# spcs-3 – Signal peptidase complex subunit 3, Caenorhabditis elegans

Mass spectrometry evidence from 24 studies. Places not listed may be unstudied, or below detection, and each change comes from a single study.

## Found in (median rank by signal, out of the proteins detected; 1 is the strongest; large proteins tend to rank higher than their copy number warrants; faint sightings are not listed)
larva; rank 700 of 3300 (1 study)
intestine; rank 600 of 2100 (1 study)
L4 larva; rank 810 of 3800 (2 studies, 720 to 910)
whole animal; rank 1100 of 5500 (2 studies)
whole body; rank 1100 of 5200 (6 studies, 840 to 1300)
dauer larva; rank 1000 of 3100 (1 study)
gonad; rank 1100 of 2500 (1 study)
gravid adult; rank 1200 of 3400 (1 study)
adult worm; rank 1000 of 2100 (1 study)
young adult; rank 1700 of 5200 (2 studies, 1400 to 2000)
whole worm; rank 910 of 1400 (1 study)
whole organism; rank 1900 of 4500 (5 studies, 740 to 2500)
embryo; rank 1200 of 1900 (1 study)

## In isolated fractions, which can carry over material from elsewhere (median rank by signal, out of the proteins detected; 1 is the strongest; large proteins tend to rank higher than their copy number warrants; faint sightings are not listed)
L4 larva, mitochondria; rank 230 of 5900 (1 study)
whole animal, polysomes; rank 800 of 2900 (1 study)
whole animal, insoluble fraction; rank 980 of 3900 (1 study)

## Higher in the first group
single whole adult Caenorhabditis elegans worms; adult day 10 vs adult day 1: 1.6× (n=10)

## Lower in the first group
soluble fraction of lysate from non-synchronized hsp-17 deletion Caenorhabditis elegans heated at 37 °C; added Sip1 vs no added chaperone: 1.8× (n=4)

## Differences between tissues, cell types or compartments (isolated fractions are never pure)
Caenorhabditis elegans; gonad vs intestine, single-worm tissue: 3.4× lower (n=6)
Caenorhabditis elegans; gonad vs intestine, tissue pooled from five worms: 3.7× lower (n=4)